## PS 22:0_18:1

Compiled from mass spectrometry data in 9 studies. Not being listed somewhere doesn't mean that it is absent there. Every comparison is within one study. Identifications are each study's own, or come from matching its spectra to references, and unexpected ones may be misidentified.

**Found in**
* brain (Mus musculus) [2 studies]
* ear skin (Mus musculus) [2 studies]
* basal ganglia (Mus musculus) [2 studies]
* cerebellum (Mus musculus) [2 studies]
* cerebral cortex (Mus musculus) [2 studies]
* hippocampus (Mus musculus) [2 studies]
* hypothalamus (Mus musculus) [2 studies]
* medulla (Mus musculus) [2 studies]
* midbrain (Mus musculus) [2 studies]
* olfactory bulb (Mus musculus) [2 studies]
* pons (Mus musculus) [2 studies]
* thalamus (Mus musculus) [2 studies]
* HEK293 cells (Homo sapiens) [1 study]
* A549 cells (Homo sapiens) [1 study]
* A549 cells (Homo sapiens with Rickettsia parkeri) [1 study]
* HCT116 spheroids (Homo sapiens) [1 study]
* HT-29 spheroids (Homo sapiens) [1 study]
* MIA PaCa-2 cells (Homo sapiens) [1 study]
* lung airways (Mus musculus) [1 study]

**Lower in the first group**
* Spade vs wild type at 10 weeks, in ear skin of mice at 10 weeks of age: 1.8-fold (n=3)

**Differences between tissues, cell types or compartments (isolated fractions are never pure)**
* cerebellum vs cerebral cortex, both 16 weeks old, in Mus musculus: 1.6-fold higher (n=16)